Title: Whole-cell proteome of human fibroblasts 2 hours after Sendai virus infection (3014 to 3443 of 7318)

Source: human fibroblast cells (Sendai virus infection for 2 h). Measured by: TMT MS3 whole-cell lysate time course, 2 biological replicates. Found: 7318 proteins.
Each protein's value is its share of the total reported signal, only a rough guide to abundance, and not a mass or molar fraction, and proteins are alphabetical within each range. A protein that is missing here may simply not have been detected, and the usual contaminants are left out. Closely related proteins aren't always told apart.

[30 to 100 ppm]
symbol	description	organism
AACS	Acetoacetyl-CoA synthetase	Homo sapiens
ABHD12	Lysophosphatidylserine lipase ABHD12	Homo sapiens
ABI1	Abl interactor 1	Homo sapiens
ABRAXAS2	BRISC complex subunit Abraxas 2	Homo sapiens
ACSL1	Long-chain-fatty-acid--CoA ligase 1	Homo sapiens
ACSS2	Acetyl-coenzyme A synthetase, cytoplasmic	Homo sapiens
ACY1	Aminoacylase-1	Homo sapiens
AFTPH	Aftiphilin	Homo sapiens
AHDC1	Transcription factor Gibbin	Homo sapiens
ALDH6A1	Methylmalonate-semialdehyde/malonate-semialdehyde dehydrogenase [acylating], mitochondrial	Homo sapiens
ALG1	Chitobiosyldiphosphodolichol beta-mannosyltransferase	Homo sapiens
ALG5	Dolichyl-phosphate beta-glucosyltransferase	Homo sapiens
ANAPC1	Anaphase-promoting complex subunit 1	Homo sapiens
ANAPC7	Anaphase-promoting complex subunit 7	Homo sapiens
ANKRD13A	Ankyrin repeat domain-containing protein 13A	Homo sapiens
ANKRD50	Ankyrin repeat domain-containing protein 50	Homo sapiens
ANXA3	Annexin A3	Homo sapiens
APBB1IP	Amyloid beta A4 precursor protein-binding family B member 1-interacting protein	Homo sapiens
APLP2	Amyloid beta precursor like protein 2	Homo sapiens
APRT	Adenine phosphoribosyltransferase	Homo sapiens
ARHGEF11	Rho guanine nucleotide exchange factor 11	Homo sapiens
ARHGEF6	Rho guanine nucleotide exchange factor 6	Homo sapiens
ARL1	ADP-ribosylation factor-like protein 1	Homo sapiens
ARL2	ADP-ribosylation factor-like protein 2	Homo sapiens
ARL3	ADP-ribosylation factor-like protein 3	Homo sapiens
ARMCX2	Armadillo repeat-containing X-linked protein 2	Homo sapiens
ARPC4	Actin-related protein 2/3 complex subunit 4	Homo sapiens
ASAP2	Arf-GAP with SH3 domain, ANK repeat and PH domain-containing protein 2	Homo sapiens
ASCC1	Activating signal cointegrator 1 complex subunit 1	Homo sapiens
ASS1	Argininosuccinate synthase	Homo sapiens
ATG16L1	Autophagy-related protein 16-1	Homo sapiens
ATOX1	Copper transport protein ATOX1	Homo sapiens
B3GLCT	Beta-1,3-glucosyltransferase	Homo sapiens
BABAM2	BRISC and BRCA1-A complex member 2	Homo sapiens
BBX	HMG box transcription factor BBX	Homo sapiens
BCCIP	BRCA2 and CDKN1A-interacting protein	Homo sapiens
BCKDHA	2-oxoisovalerate dehydrogenase subunit alpha, mitochondrial	Homo sapiens
BCL2L13	Bcl-2-like protein 13	Homo sapiens
BECN1	Beclin-1	Homo sapiens
BICC1	Protein bicaudal C homolog 1	Homo sapiens
BIRC2	Baculoviral IAP repeat-containing protein 2	Homo sapiens
BORCS5	BLOC-1-related complex subunit 5	Homo sapiens
BRK1	Protein BRICK1	Homo sapiens
C11orf54	Ester hydrolase C11orf54	Homo sapiens
CAMK2B	Calcium/calmodulin-dependent protein kinase type II subunit beta	Homo sapiens
CAPN5	Calpain-5	Homo sapiens
CARHSP1	Calcium-regulated heat-stable protein 1	Homo sapiens
CASK	Peripheral plasma membrane protein CASK	Homo sapiens
CASP4	Caspase-4	Homo sapiens
CBS	Cystathionine beta-synthase	Homo sapiens
CCDC25	Coiled-coil domain-containing protein 25	Homo sapiens
CD151	CD151 antigen	Homo sapiens
CD2BP2	CD2 antigen cytoplasmic tail-binding protein 2	Homo sapiens
CD46	Membrane cofactor protein	Homo sapiens
CD63	CD63 antigen	Homo sapiens
CD9	CD9 antigen	Homo sapiens
CDC42EP1	Cdc42 effector protein 1	Homo sapiens
CDC42EP4	Cdc42 effector protein 4	Homo sapiens
CDK12	Cyclin-dependent kinase 12	Homo sapiens
CDK13	Cyclin-dependent kinase 13	Homo sapiens
CDK17	Cyclin-dependent kinase 17	Homo sapiens
CDKN2C	Cyclin-dependent kinase 4 inhibitor C	Homo sapiens
CDYL	Chromodomain Y-like protein	Homo sapiens
CEMIP2	Cell surface hyaluronidase CEMIP2	Homo sapiens
CEP350	Centrosome-associated protein 350	Homo sapiens
CHD9	Chromodomain-helicase-DNA-binding protein 9	Homo sapiens
CHM	Rab proteins geranylgeranyltransferase component A 1	Homo sapiens
CLEC16A	Protein CLEC16A	Homo sapiens
CLPP	ATP-dependent Clp protease proteolytic subunit, mitochondrial	Homo sapiens
CMTR1	Cap-specific mRNA (nucleoside-2'-O-)-methyltransferase 1	Homo sapiens
CNST	Consortin	Homo sapiens
COMMD5	COMM domain-containing protein 5	Homo sapiens
CPPED1	Serine/threonine-protein phosphatase CPPED1	Homo sapiens
CPXM2	Inactive carboxypeptidase-like protein X2	Homo sapiens
CRELD2	Protein disulfide isomerase CRELD2	Homo sapiens
CRIP1	Cysteine-rich protein 1	Homo sapiens
CRYAB	Alpha-crystallin B chain	Homo sapiens
CRYZL1	Quinone oxidoreductase-like protein 1	Homo sapiens
CSTF1	Cleavage stimulation factor subunit 1	Homo sapiens
CTDP1	RNA polymerase II subunit A C-terminal domain phosphatase	Homo sapiens
CTSC	Dipeptidyl peptidase 1	Homo sapiens
CWF19L1	CWF19-like protein 1	Homo sapiens
CYB5R1	NADH-cytochrome b5 reductase 1	Homo sapiens
CYB5R4	Cytochrome b5 reductase 4	Homo sapiens
DAP3	Small ribosomal subunit protein mS29	Homo sapiens
DAZAP1	DAZ-associated protein 1	Homo sapiens
DBR1	Lariat debranching enzyme	Homo sapiens
DCHS1	Protocadherin-16	Homo sapiens
DCPS	m7GpppX diphosphatase	Homo sapiens
DCTD	Deoxycytidylate deaminase	Homo sapiens
DDAH1	N(G),N(G)-dimethylarginine dimethylaminohydrolase 1	Homo sapiens
DENND4C	DENN domain-containing protein 4C	Homo sapiens
DHCR24	Delta(24)-sterol reductase	Homo sapiens
DHPS	Deoxyhypusine synthase	Homo sapiens
DIP2C	Disco-interacting protein 2 homolog C	Homo sapiens
DNAAF10	Dynein axonemal assembly factor 10	Homo sapiens
DNAJA1	DnaJ homolog subfamily A member 1	Homo sapiens
DNAJC1	DnaJ homolog subfamily C member 1	Homo sapiens
DTD1	D-aminoacyl-tRNA deacylase 1	Homo sapiens
DYNLRB1	Dynein light chain roadblock-type 1	Homo sapiens
EARS2	Nondiscriminating glutamyl-tRNA synthetase EARS2, mitochondrial	Homo sapiens
EED	Polycomb protein EED	Homo sapiens
EEF1E1	Eukaryotic translation elongation factor 1 epsilon-1	Homo sapiens
EEF2K	Eukaryotic elongation factor 2 kinase	Homo sapiens
EFHD1	EF-hand domain-containing protein D1	Homo sapiens
EGLN1	Egl nine homolog 1	Homo sapiens
EHHADH	Peroxisomal bifunctional enzyme	Homo sapiens
ELL	RNA polymerase II elongation factor ELL	Homo sapiens
ELP3	Elongator complex protein 3	Homo sapiens
EOGT	EGF domain-specific O-linked N-acetylglucosamine transferase	Homo sapiens
EPN1	Epsin-1	Homo sapiens
EPS8L2	Epidermal growth factor receptor kinase substrate 8-like protein 2	Homo sapiens
ERCC2	General transcription and DNA repair factor IIH helicase subunit XPD	Homo sapiens
ESS2	Splicing factor ESS-2 homolog	Homo sapiens
EXOSC3	Exosome complex component RRP40	Homo sapiens
EXOSC8	Exosome complex component RRP43	Homo sapiens
EXOSC9	Exosome complex component RRP45	Homo sapiens
FAHD2A	Oxaloacetate tautomerase FAHD2A, mitochondrial	Homo sapiens
FAM118B	Protein FAM118B	Homo sapiens
FAM136A	Protein FAM136A	Homo sapiens
FAM98B	Protein FAM98B	Homo sapiens
FARP2	FERM, ARHGEF and pleckstrin domain-containing protein 2	Homo sapiens
FASTKD2	FAST kinase domain-containing protein 2, mitochondrial	Homo sapiens
FRG1	Protein FRG1	Homo sapiens
FTH1	Ferritin heavy chain	Homo sapiens
FUT8	Alpha-(1,6)-fucosyltransferase	Homo sapiens
GALE	UDP-glucose 4-epimerase	Homo sapiens
GCLM	Glutamate--cysteine ligase regulatory subunit	Homo sapiens
GJA1	Gap junction alpha-1 protein	Homo sapiens
GK	Glycerol kinase	Homo sapiens
GLB1	Beta-galactosidase	Homo sapiens
GLE1	mRNA export factor GLE1	Homo sapiens
GLI2	Zinc finger protein GLI2	Homo sapiens
GLMN	Glomulin	Homo sapiens
GNB1	Guanine nucleotide-binding protein G(I)/G(S)/G(T) subunit beta-1	Homo sapiens
GNE	Bifunctional UDP-N-acetylglucosamine 2-epimerase/N-acetylmannosamine kinase	Homo sapiens
GPC1	Glypican-1	Homo sapiens
GPRASP2	G-protein coupled receptor-associated sorting protein 2	Homo sapiens
GPRIN1	G protein-regulated inducer of neurite outgrowth 1	Homo sapiens
GRWD1	Glutamate-rich WD repeat-containing protein 1	Homo sapiens
GSDMD	Gasdermin-D	Homo sapiens
GSDME	Gasdermin-E	Homo sapiens
GSTM1	Glutathione S-transferase Mu 1	Homo sapiens
GTF2E1	General transcription factor IIE subunit 1	Homo sapiens
GTF2F2	General transcription factor IIF subunit 2	Homo sapiens
GTF2H1	General transcription factor IIH subunit 1	Homo sapiens
GTF3C5	General transcription factor 3C polypeptide 5	Homo sapiens
GUSB	Beta-glucuronidase	Homo sapiens
GYS1	Glycogen [starch] synthase, muscle	Homo sapiens
H1-2	Histone H1.2	Homo sapiens
H1-4	Histone H1.4	Homo sapiens
HADH	Hydroxyacyl-coenzyme A dehydrogenase, mitochondrial	Homo sapiens
HAT1	Histone acetyltransferase type B catalytic subunit	Homo sapiens
HDAC6	Protein deacetylase HDAC6	Homo sapiens
HEATR5B	HEAT repeat-containing protein 5B	Homo sapiens
HEBP1	Heme-binding protein 1	Homo sapiens
HECW2	E3 ubiquitin-protein ligase HECW2	Homo sapiens
HINT1	Adenosine 5'-monophosphoramidase HINT1	Homo sapiens
HIRIP3	HIRA-interacting protein 3	Homo sapiens
HM13	Signal peptide peptidase	Homo sapiens
HMGCL	Hydroxymethylglutaryl-CoA lyase, mitochondrial	Homo sapiens
HMOX1	Heme oxygenase 1	Homo sapiens
HN	Hemagglutinin-neuraminidase	Sendai virus
HNMT	Histamine N-methyltransferase	Homo sapiens
HOMER3	Homer protein homolog 3	Homo sapiens
HSPA4L	Heat shock 70 kDa protein 4L	Homo sapiens
HSPA6	Heat shock 70 kDa protein 6	Homo sapiens
IDI1	Isopentenyl-diphosphate Delta-isomerase 1	Homo sapiens
IFI35	Interferon-induced 35 kDa protein	Homo sapiens
IFT81	Intraflagellar transport protein 81 homolog	Homo sapiens
IGF1R	Insulin-like growth factor 1 receptor	Homo sapiens
IKBKB	Inhibitor of nuclear factor kappa-B kinase subunit beta	Homo sapiens
ILKAP	Integrin-linked kinase-associated serine/threonine phosphatase 2C	Homo sapiens
IMPDH1	Inosine-5'-monophosphate dehydrogenase 1	Homo sapiens
INCENP	Inner centromere protein	Homo sapiens
INTS12	Integrator complex subunit 12	Homo sapiens
IRF3	Interferon regulatory factor 3	Homo sapiens
KDM2A	Lysine-specific demethylase 2A	Homo sapiens
KIF3A	Kinesin-like protein KIF3A	Homo sapiens
KIF3B	Kinesin-like protein KIF3B	Homo sapiens
KIN	DNA/RNA-binding protein KIN17	Homo sapiens
KMT2D	Histone-lysine N-methyltransferase 2D	Homo sapiens
KNOP1	Lysine-rich nucleolar protein 1	Homo sapiens
KYAT3	Kynurenine--oxoglutarate transaminase 3	Homo sapiens
L3HYPDH	Trans-3-hydroxy-L-proline dehydratase	Homo sapiens
LACTB	Serine beta-lactamase-like protein LACTB, mitochondrial	Homo sapiens
LACTB2	Endoribonuclease LACTB2	Homo sapiens
LAMA2	Laminin subunit alpha-2	Homo sapiens
LAMP1	Lysosome-associated membrane glycoprotein 1	Homo sapiens
LANCL1	Glutathione S-transferase LANCL1	Homo sapiens
LARP6	La-related protein 6	Homo sapiens
LCLAT1	Lysocardiolipin acyltransferase 1	Homo sapiens
LRRC42	Leucine-rich repeat-containing protein 42	Homo sapiens
LRRC8A	Volume-regulated anion channel subunit LRRC8A	Homo sapiens
LTV1	Protein LTV1 homolog	Homo sapiens
LXN	Latexin	Homo sapiens
LZIC	Protein LZIC	Homo sapiens
M	Matrix protein	Sendai virus
MAB21L1	Putative nucleotidyltransferase MAB21L1	Homo sapiens
MAN1B1	Endoplasmic reticulum mannosyl-oligosaccharide 1,2-alpha-mannosidase	Homo sapiens
MAP2K4	Dual specificity mitogen-activated protein kinase kinase 4	Homo sapiens
MAPK8	Mitogen-activated protein kinase 8	Homo sapiens
MAPRE2	Microtubule-associated protein RP/EB family member 2	Homo sapiens
MAPRE3	Microtubule-associated protein RP/EB family member 3	Homo sapiens
MASP1	Mannan-binding lectin serine protease 1	Homo sapiens
MASTL	Serine/threonine-protein kinase greatwall	Homo sapiens
MAVS	Mitochondrial antiviral-signaling protein	Homo sapiens
MBOAT7	Membrane-bound acylglycerophosphatidylinositol O-acyltransferase MBOAT7	Homo sapiens
MCMBP	Mini-chromosome maintenance complex-binding protein	Homo sapiens
MED14	Mediator of RNA polymerase II transcription subunit 14	Homo sapiens
MED17	Mediator of RNA polymerase II transcription subunit 17	Homo sapiens
MED24	Mediator of RNA polymerase II transcription subunit 24	Homo sapiens
MEGF6	Multiple epidermal growth factor-like domains protein 6	Homo sapiens
MEMO1	Protein MEMO1	Homo sapiens
METTL13	eEF1A lysine and N-terminal methyltransferase	Homo sapiens
METTL14	N(6)-adenosine-methyltransferase non-catalytic subunit METTL14	Homo sapiens
METTL16	RNA N(6)-adenosine-methyltransferase METTL16	Homo sapiens
MIER1	Mesoderm induction early response protein 1	Homo sapiens
MIOS	GATOR2 complex protein MIOS	Homo sapiens
MIPEP	Mitochondrial intermediate peptidase	Homo sapiens
MMS19	MMS19 nucleotide excision repair protein homolog	Homo sapiens
MOCS3	Adenylyltransferase and sulfurtransferase MOCS3	Homo sapiens
MOGS	Mannosyl-oligosaccharide glucosidase	Homo sapiens
MORC2	ATPase MORC2	Homo sapiens
MOXD1	DBH-like monooxygenase protein 1	Homo sapiens
MPDZ	Multiple PDZ domain protein	Homo sapiens
MRPL19	Large ribosomal subunit protein bL19m	Homo sapiens
MRPL45	Large ribosomal subunit protein mL45	Homo sapiens
MRPL49	Large ribosomal subunit protein mL49	Homo sapiens
MRPL9	Large ribosomal subunit protein bL9m	Homo sapiens
MRPS35	Small ribosomal subunit protein mS35	Homo sapiens
MRPS7	Small ribosomal subunit protein uS7m	Homo sapiens
MSTO1	Protein misato homolog 1	Homo sapiens
MTCH2	Mitochondrial carrier homolog 2	Homo sapiens
MTIF2	Translation initiation factor IF-2, mitochondrial	Homo sapiens
MTX2	Metaxin-2	Homo sapiens
MVD	Diphosphomevalonate decarboxylase	Homo sapiens
MVK	Mevalonate kinase	Homo sapiens
N4BP1	NEDD4-binding protein 1	Homo sapiens
NAE1	NEDD8-activating enzyme E1 regulatory subunit	Homo sapiens
NAGLU	Alpha-N-acetylglucosaminidase	Homo sapiens
NCAPD3	Condensin-2 complex subunit D3	Homo sapiens
NCBP3	Nuclear cap-binding protein subunit 3	Homo sapiens
NCK2	Cytoplasmic protein NCK2	Homo sapiens
NCOA3	Nuclear receptor coactivator 3	Homo sapiens
NEK1	Serine/threonine-protein kinase Nek1	Homo sapiens
NELFA	Negative elongation factor A	Homo sapiens
NELFCD	Negative elongation factor C/D	Homo sapiens
NFXL1	NF-X1-type zinc finger protein NFXL1	Homo sapiens
NHSL3	NHS-like protein 3	Homo sapiens
NIPSNAP3A	Protein NipSnap homolog 3A	Homo sapiens
NOL7	U3 small nucleolar RNA-associated protein NOL7	Homo sapiens
NOTCH1	Neurogenic locus notch homolog protein 1	Homo sapiens
NRBP1	Nuclear receptor-binding protein	Homo sapiens
NRP2	Neuropilin-2	Homo sapiens
NSRP1	Nuclear speckle splicing regulatory protein 1	Homo sapiens
NSUN5	28S rRNA (cytosine-C(5))-methyltransferase	Homo sapiens
NT5DC3	5'-nucleotidase domain-containing protein 3	Homo sapiens
NTAN1	Protein N-terminal asparagine amidohydrolase	Homo sapiens
NUCKS1	Nuclear ubiquitous casein and cyclin-dependent kinase substrate 1	Homo sapiens
NUDT3	Diphosphoinositol polyphosphate phosphohydrolase 1	Homo sapiens
NUF2	Kinetochore protein Nuf2	Homo sapiens
NUMBL	Numb-like protein	Homo sapiens
NUP37	Nucleoporin Nup37	Homo sapiens
NUP62	Nuclear pore glycoprotein p62	Homo sapiens
OCIAD1	OCIA domain-containing protein 1	Homo sapiens
ODR4	Protein odr-4 homolog	Homo sapiens
OSBPL11	Oxysterol-binding protein-related protein 11	Homo sapiens
OTUD7B	OTU domain-containing protein 7B	Homo sapiens
PACSIN3	Protein kinase C and casein kinase substrate in neurons protein 3	Homo sapiens
PAK1IP1	p21-activated protein kinase-interacting protein 1	Homo sapiens
PAK4	Serine/threonine-protein kinase PAK 4	Homo sapiens
PCCA	Propionyl-CoA carboxylase alpha chain, mitochondrial	Homo sapiens
PDCL3	Phosducin-like protein 3	Homo sapiens
PDHX	Pyruvate dehydrogenase protein X component, mitochondrial	Homo sapiens
PDPR	Pyruvate dehydrogenase phosphatase regulatory subunit, mitochondrial	Homo sapiens
PELO	Protein pelota homolog	Homo sapiens
PGRMC1	Membrane-associated progesterone receptor component 1	Homo sapiens
PHACTR4	Phosphatase and actin regulator 4	Homo sapiens
PI4K2A	Phosphatidylinositol 4-kinase type 2-alpha	Homo sapiens
PIH1D1	PIH1 domain-containing protein 1	Homo sapiens
PIK3R1	Phosphatidylinositol 3-kinase regulatory subunit alpha	Homo sapiens
PIK3R2	Phosphatidylinositol 3-kinase regulatory subunit beta	Homo sapiens
PKN1	Serine/threonine-protein kinase N1	Homo sapiens
PLAU	Urokinase-type plasminogen activator	Homo sapiens
PMM1	Phosphomannomutase 1	Homo sapiens
POGLUT1	Protein O-glucosyltransferase 1	Homo sapiens
POLR1E	DNA-directed RNA polymerase I subunit RPA49	Homo sapiens
POLR2D	DNA-directed RNA polymerase II subunit RPB4	Homo sapiens
POLR3B	DNA-directed RNA polymerase III subunit RPC2	Homo sapiens
PPIE	Peptidyl-prolyl cis-trans isomerase E	Homo sapiens
PPIL3	Peptidyl-prolyl cis-trans isomerase-like 3	Homo sapiens
PPP2R5C	Serine/threonine-protein phosphatase 2A 56 kDa regulatory subunit gamma isoform	Homo sapiens
PRAG1	Inactive tyrosine-protein kinase PRAG1	Homo sapiens
PRIM2	DNA primase large subunit	Homo sapiens
PRKCD	Protein kinase C delta type	Homo sapiens
PRKD2	Serine/threonine-protein kinase D2	Homo sapiens
PRPF4	U4/U6 small nuclear ribonucleoprotein Prp4	Homo sapiens
PRR12	Proline-rich protein 12	Homo sapiens
PSMB8	Proteasome subunit beta type-8	Homo sapiens
PSMG1	Proteasome assembly chaperone 1	Homo sapiens
PTPRF	Receptor-type tyrosine-protein phosphatase F	Homo sapiens
PTPRG	Receptor-type tyrosine-protein phosphatase gamma	Homo sapiens
PURA	Transcriptional activator protein Pur-alpha	Homo sapiens
Q6ZSR9	Uncharacterized protein FLJ45252	Homo sapiens
QNG1	Queuosine 5'-phosphate N-glycosylase/hydrolase	Homo sapiens
QRICH1	Transcriptional regulator QRICH1	Homo sapiens
QSER1	Glutamine and serine-rich protein 1	Homo sapiens
QSOX2	Sulfhydryl oxidase 2	Homo sapiens
QTRT1	Queuine tRNA-ribosyltransferase catalytic subunit 1	Homo sapiens
R3HCC1	R3H and coiled-coil domain-containing protein 1	Homo sapiens
RAB22A	Ras-related protein Rab-22A	Homo sapiens
RAB32	Ras-related protein Rab-32	Homo sapiens
RAB8B	Ras-related protein Rab-8B	Homo sapiens
RAD23A	UV excision repair protein RAD23 homolog A	Homo sapiens
RAP1B	Ras-related protein Rap-1b	Homo sapiens
RAPGEF6	Rap guanine nucleotide exchange factor 6	Homo sapiens
RBM5	RNA-binding protein 5	Homo sapiens
RC3H2	Roquin-2	Homo sapiens
RCL1	RNA 3'-terminal phosphate cyclase-like protein	Homo sapiens
RFC5	Replication factor C subunit 5	Homo sapiens
RFX1	MHC class II regulatory factor RFX1	Homo sapiens
RINT1	RAD50-interacting protein 1	Homo sapiens
RNASEL	2-5A-dependent ribonuclease	Homo sapiens
RNF114	E3 ubiquitin-protein ligase RNF114	Homo sapiens
RNF14	E3 ubiquitin-protein ligase RNF14	Homo sapiens
RNF25	E3 ubiquitin-protein ligase RNF25	Homo sapiens
RNF31	E3 ubiquitin-protein ligase RNF31	Homo sapiens
RPP40	Ribonuclease P protein subunit p40	Homo sapiens
RPRD1B	Regulation of nuclear pre-mRNA domain-containing protein 1B	Homo sapiens
RPS4Y1	Small ribosomal subunit protein eS4, Y isoform 1	Homo sapiens
RRAGB	Ras-related GTP-binding protein B	Homo sapiens
RTF2	Replication termination factor 2	Homo sapiens
RUFY2	RUN and FYVE domain-containing protein 2	Homo sapiens
SCAF11	Protein SCAF11	Homo sapiens
SCRIB	Protein scribble homolog	Homo sapiens
SDAD1	Protein SDA1 homolog	Homo sapiens
SEC61B	Protein transport protein Sec61 subunit beta	Homo sapiens
SEC62	Translocation protein SEC62	Homo sapiens
SEPHS1	Selenide, water dikinase 1	Homo sapiens
SEPTIN4	Septin-4	Homo sapiens
SERPINE1	Plasminogen activator inhibitor 1	Homo sapiens
SF3A2	Splicing factor 3A subunit 2	Homo sapiens
SFRP1	Secreted frizzled-related protein 1	Homo sapiens
SGTB	Small glutamine-rich tetratricopeptide repeat-containing protein beta	Homo sapiens
SH3D19	SH3 domain-containing protein 19	Homo sapiens
SH3PXD2A	SH3 and PX domain-containing protein 2A	Homo sapiens
SHCBP1	SHC SH2 domain-binding protein 1	Homo sapiens
SIL1	Nucleotide exchange factor SIL1	Homo sapiens
SIPA1	Signal-induced proliferation-associated protein 1	Homo sapiens
SLC12A2	Solute carrier family 12 member 2	Homo sapiens
SLC16A3	Monocarboxylate transporter 4	Homo sapiens
SLC25A22	Mitochondrial glutamate carrier 1	Homo sapiens
SLC27A1	Long-chain fatty acid transport protein 1	Homo sapiens
SLC4A7	Sodium bicarbonate cotransporter 3	Homo sapiens
SLIRP	SRA stem-loop-interacting RNA-binding protein, mitochondrial	Homo sapiens
SLIT2	Slit homolog 2 protein	Homo sapiens
SLU7	Pre-mRNA-splicing factor SLU7	Homo sapiens
SMAD2	Mothers against decapentaplegic homolog 2	Homo sapiens
SMAP	Small acidic protein	Homo sapiens
SMARCAD1	SWI/SNF-related matrix-associated actin-dependent regulator of chromatin subfamily A containing DEAD/H box 1	Homo sapiens
SMC6	Structural maintenance of chromosomes protein 6	Homo sapiens
SNX14	Sorting nexin-14	Homo sapiens
SOWAHC	Ankyrin repeat domain-containing protein SOWAHC	Homo sapiens
SPAG7	Sperm-associated antigen 7	Homo sapiens
SPCS3	Signal peptidase complex subunit 3	Homo sapiens
SRBD1	S1 RNA-binding domain-containing protein 1	Homo sapiens
SRP19	Signal recognition particle 19 kDa protein	Homo sapiens
SRPK1	SRSF protein kinase 1	Homo sapiens
SRR	Serine racemase	Homo sapiens
SRSF2	Serine/arginine-rich splicing factor 2	Homo sapiens
SSH3	Protein phosphatase Slingshot homolog 3	Homo sapiens
STAMBP	STAM-binding protein	Homo sapiens
STRN4	Striatin-4	Homo sapiens
STX7	Syntaxin-7	Homo sapiens
SURF6	Surfeit locus protein 6	Homo sapiens
SZRD1	SUZ RNA-binding domain-containing	Homo sapiens
TANGO6	Transport and Golgi organization protein 6 homolog	Homo sapiens
TANK	TRAF family member-associated NF-kappa-B activator	Homo sapiens
TASOR2	Protein TASOR 2	Homo sapiens
TAX1BP3	Tax1-binding protein 3	Homo sapiens
TBC1D13	TBC1 domain family member 13	Homo sapiens
TBCC	Tubulin-specific chaperone C	Homo sapiens
TCF12	Transcription factor 12	Homo sapiens
TCF20	Transcription factor 20	Homo sapiens
TCP11L1	T-complex protein 11-like protein 1	Homo sapiens
THOC3	THO complex subunit 3	Homo sapiens
THY1	Thy-1 membrane glycoprotein	Homo sapiens
TIMM50	Mitochondrial import inner membrane translocase subunit TIM50	Homo sapiens
TKFC	Triokinase/FMN cyclase	Homo sapiens
TMED1	Transmembrane emp24 domain-containing protein 1	Homo sapiens
TMEM165	Putative divalent cation/proton antiporter TMEM165	Homo sapiens
TMX2	Thioredoxin-related transmembrane protein 2	Homo sapiens
TNIK	TRAF2 and NCK-interacting protein kinase	Homo sapiens
TPST2	Protein-tyrosine sulfotransferase 2	Homo sapiens
TRIM2	Tripartite motif-containing protein 2	Homo sapiens
TRIM26	Tripartite motif-containing protein 26	Homo sapiens
TRPM4	Transient receptor potential cation channel subfamily M member 4	Homo sapiens
TTC1	Tetratricopeptide repeat protein 1	Homo sapiens
TTF2	Transcription termination factor 2	Homo sapiens
TWF2	Twinfilin-2	Homo sapiens
TWSG1	Twisted gastrulation protein homolog 1	Homo sapiens
TXNDC9	Thioredoxin domain-containing protein 9	Homo sapiens
TYMS	Thymidylate synthase	Homo sapiens
UBAP2	Ubiquitin-associated protein 2	Homo sapiens
UBQLN2	Ubiquilin-2	Homo sapiens
UBQLN4	Ubiquilin-4	Homo sapiens
UCKL1	Uridine-cytidine kinase-like 1	Homo sapiens
UFC1	Ubiquitin-fold modifier-conjugating enzyme 1	Homo sapiens
URI1	Unconventional prefoldin RPB5 interactor 1	Homo sapiens
UTP11	Probable U3 small nucleolar RNA-associated protein 11	Homo sapiens
UTP15	U3 small nucleolar RNA-associated protein 15 homolog	Homo sapiens
VPS37A	Vacuolar protein sorting-associated protein 37A	Homo sapiens
VPS39	Vam6/Vps39-like protein	Homo sapiens
VPS54	Vacuolar protein sorting-associated protein 54	Homo sapiens
VTI1B	Vesicle transport through interaction with t-SNAREs homolog 1B	Homo sapiens
WDR5	WD repeat-containing protein 5	Homo sapiens
WDR62	WD repeat-containing protein 62	Homo sapiens
WIPI2	WD repeat domain phosphoinositide-interacting protein 2	Homo sapiens
WRNIP1	ATPase WRNIP1	Homo sapiens
XPC	DNA repair protein complementing XP-C cells	Homo sapiens
XPO4	Exportin-4	Homo sapiens
YTHDC1	YTH domain-containing protein 1	Homo sapiens
YTHDC2	3'-5' RNA helicase YTHDC2	Homo sapiens
YTHDF2	YTH domain-containing family protein 2	Homo sapiens
ZFYVE19	Abscission/NoCut checkpoint regulator	Homo sapiens
ZNF148	Zinc finger protein 148	Homo sapiens
ZNF217	Zinc finger protein 217	Homo sapiens
ZNF609	Zinc finger protein 609	Homo sapiens
ZNF644	Zinc finger protein 644	Homo sapiens